Clostridioides difficile ltaE Low specificity L-threonine aldolase

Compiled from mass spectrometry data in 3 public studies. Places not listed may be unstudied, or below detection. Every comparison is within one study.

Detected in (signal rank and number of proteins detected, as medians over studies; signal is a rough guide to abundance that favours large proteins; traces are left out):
cultured cells (Clostridioides difficile with Agathobacter rectalis) [rank 340 of 1700 (1 study)]
cultured cells [rank 480 of 1600 (3 studies, 380 to 600)]

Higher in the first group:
co-culture with Agathobacter rectalis vs mono-culture [Clostridioides difficile 630 grown anaerobically in mGAM medium]: 2× (n=4)